== Glycerophosphoinositol ==

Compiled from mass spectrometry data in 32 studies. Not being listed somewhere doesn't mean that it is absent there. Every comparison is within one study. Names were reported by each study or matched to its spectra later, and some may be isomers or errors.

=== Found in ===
• blood serum (Homo sapiens) [2 studies]
• blood plasma (Mus musculus) [2 studies]
• feces (Mus musculus) [2 studies]
• liver (Mus musculus) [2 studies]
• mother bulb (Corydalis yanhusuo) [1 study]
• son bulb (Corydalis yanhusuo) [1 study]
• cultured cells (Cryptococcus neoformans) [1 study]
• larva (Danio rerio) [1 study]
• fruit (Eriobotrya japonica) [1 study]
• blood serum (Homo sapiens with Plasmodium falciparum) [1 study]
• HOG cells (Homo sapiens) [1 study]
• neutrophils (Homo sapiens) [1 study]
• left ventricle (Homo sapiens) [1 study]
• skin-derived cells (Homo sapiens) [1 study]
• lymphoblastoid cells (Homo sapiens) [1 study]
• urine (Homo sapiens) [1 study]
• clear cell renal cell carcinoma (Homo sapiens) [1 study]
• kidney (Homo sapiens) [1 study]
• glioma stem cells (Homo sapiens) [1 study]
• cecal contents (Mus musculus) [1 study]
• cecal contents (Mus musculus with Clostridioides difficile) [1 study]
• CD4+ T cells (Mus musculus) [1 study]
• heart (Mus musculus) [1 study]
• kidney (Mus musculus) [1 study]
• lung (Mus musculus) [1 study]
• macrophages (Mus musculus) [1 study]
• embryonic liver (Mus musculus) [1 study]
• embryonic cerebrospinal fluid (Mus musculus) [1 study]
• blood serum (Mus musculus) [1 study]
• CD8+ T cells (Mus musculus) [1 study]
• fruit (Prunus armeniaca) [1 study]
• hippocampus (Rattus norvegicus) [1 study]
• adult female worms (Schistosoma mansoni) [1 study]
• cultured cells (Toxoplasma gondii) [1 study]
• cultured cells (Trypanosoma brucei brucei) [1 study]

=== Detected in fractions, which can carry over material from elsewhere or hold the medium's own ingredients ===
• heart interstitial fluid, interstitial fluid (Mus musculus) [1 study]
• kidney interstitial fluid, interstitial fluid (Mus musculus) [1 study]
• liver interstitial fluid, interstitial fluid (Mus musculus) [1 study]
• lung interstitial fluid, interstitial fluid (Mus musculus) [1 study]

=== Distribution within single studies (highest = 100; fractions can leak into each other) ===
• Mus musculus: liver 100, kidney 77, lung 35, heart 21
• Mus musculus: liver interstitial fluid interstitial fluid 100, kidney interstitial fluid interstitial fluid 76, lung interstitial fluid interstitial fluid 36, heart interstitial fluid interstitial fluid 17

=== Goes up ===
• cecal content of cefoperazone-treated adult C57BL/6 mice | 24 h after C. difficile challenge vs before challenge | 1.6x (n=7)
• cecal content of cefoperazone-treated adult C57BL/6 mice | 30 h after C. difficile challenge vs before challenge | 2.3x (n=7)
• human HOG oligodendroglioma cells expressing empty vector | BAY 2402234 vs DMSO, in empty-vector cells | 1.5x (n=8)
• phloem of green ash (Fraxinus pennsylvanica) trees infested by emerald ash borer, sampled in a natural forest | infested gallery phloem vs adjacent uninfested phloem | 4.1x (n=4)
• shoots of Arabidopsis thaliana accession Col-0 | nitrogen deficiency vs nitrogen sufficient, both well watered | 2.3x (n=6)
• shoots of Arabidopsis thaliana accession Bur-0 | nitrogen deficiency vs nitrogen sufficient, both well watered | 2x (n=7)
• shoots of Arabidopsis thaliana accession Cvi-0 | nitrogen deficiency vs nitrogen sufficient, both well watered | 2x (n=7)

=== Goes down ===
• CD4+ T cells isolated from spleens of Fbxo7 LacZ mice and activated in culture with anti-CD3 and anti-CD28 | Fbxo7 LacZ/LacZ mutant vs wild type, both activated for 48 h | 2.5x (n=6)
• activated splenic naive CD8+ T cells from male C57BL/6J mice, cultured with anti-CD3, anti-CD28 and IL-2 for 24 h | G6pd knockout vs G6pd control | 44x (n=3)
• activated splenic CD8+ T cells from mice, cultured 24 h with anti-CD3, anti-CD28 and IL-2 | Pgd knockout vs Pgd flox/flox control | 2.3x (n=3)
• human HEK293 cells | TRAP1 knockout vs wild type, both DMSO-treated | 1.9x (n=3)
• mother bulbs of field-grown Corydalis yanhusuo | maturity period vs expansion period | 3.5x (n=3)
• son bulbs of field-grown Corydalis yanhusuo | maturity period vs expansion period | 3.4x (n=3)

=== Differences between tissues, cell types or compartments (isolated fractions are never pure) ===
• Mus musculus tissue homogenate supernatant | galea vs brain, day 3 post-infection | 3.6x lower (n=5)
• Mus musculus | kidney vs heart | 2.6x higher (n=8)
• Mus musculus interstitial fluid | kidney vs heart interstitial fluid | 3.5x higher (n=8)
• Mus musculus | liver vs heart | 3.5x higher (n=8)
• Mus musculus interstitial fluid | liver vs heart interstitial fluid | 4.4x higher (n=8)
• Mus musculus | lung vs heart | 1.7x higher (n=7)
• Mus musculus interstitial fluid | lung vs heart interstitial fluid | 2.6x higher (n=8)